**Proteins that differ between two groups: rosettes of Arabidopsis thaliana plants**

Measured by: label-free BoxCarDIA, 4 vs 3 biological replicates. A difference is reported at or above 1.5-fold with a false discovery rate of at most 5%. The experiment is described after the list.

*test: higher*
symbol,protein name,fold
RPN9B,26S proteasome non-ATPase regulatory subunit 13 homolog B,3×

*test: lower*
gene name,name,fold
APY5,Probable apyrase 5,3.6×
VSP1,Vegetative storage protein 1,2.8×
PBB2,Proteasome subunit beta type-7-B,2.4×
JMJ30,Lysine-specific demethylase JMJ30,2.3×
CORI3,Cystine lyase CORI3,2.3×
PAA2,Proteasome subunit alpha type-6-B,2.1×
ISA3,"Isoamylase 3, chloroplastic",2.1×
BGLU44,Beta-glucosidase 44,1.9×
AOC2,"Allene oxide cyclase 2, chloroplastic",1.7×
PAE1,Proteasome subunit alpha type-5-A,1.6×
PBA1,Proteasome subunit beta type-6,1.6×

What differed: rve4/6/8 mutant vs wild type, both at ZT0. Rosettes of the rve4 rve6 rve8 triple mutant and of wild-type Col-0 were collected at ZT0, the start of the light period, and analysed by label-free BoxCarDIA proteomics. REVEILLE 4, 6 and 8 are morning-expressed MYB-like transcription factors that activate evening clock genes. Their combined loss lengthens the circadian period and enlarges the rosette.

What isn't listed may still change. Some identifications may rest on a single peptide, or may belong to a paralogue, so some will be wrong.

Several 20S proteasome core subunits (PBB2, PAA2, PAE1, PBA1) are lower in the mutant, whereas the regulatory-particle subunit RPN9B is higher. Jasmonate-responsive proteins VSP1 and CORI3 and the jasmonate-biosynthesis enzyme AOC2 are also lower.